# RHTO_00641 (Aldo/keto reductase) in Rhodotorula toruloides [M7WPA0]

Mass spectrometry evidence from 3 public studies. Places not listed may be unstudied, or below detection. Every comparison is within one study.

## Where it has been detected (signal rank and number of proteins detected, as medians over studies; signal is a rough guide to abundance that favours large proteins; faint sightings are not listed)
* cultured cells	no. 780 of 3000 (2 studies, 460 to 1100)

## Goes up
* xylose vs glucose as sole carbon source [Rhodotorula toruloides CBS 14 cells grown in batch bioreactor cultures under nitrogen limitation]: 22-fold (n=3)
* adapted strain with 20 mmol/L H2O2 (171 h) vs parental strain without H2O2 (168 h), both in late stationary phase [Rhodotorula toruloides cells grown on xylose in batch bioreactors]: 1.9-fold (n=3)
* xylose vs glucose as carbon source, exponential phase [Rhodotorula toruloides CCT 7815 cells grown in batch bioreactors in chemically defined mineral medium]: 21-fold (n=2)

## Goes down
* 168 h late stationary phase vs 48 h exponential phase [Rhodotorula toruloides cells grown on xylose in batch bioreactors]: 1.6-fold (n=3)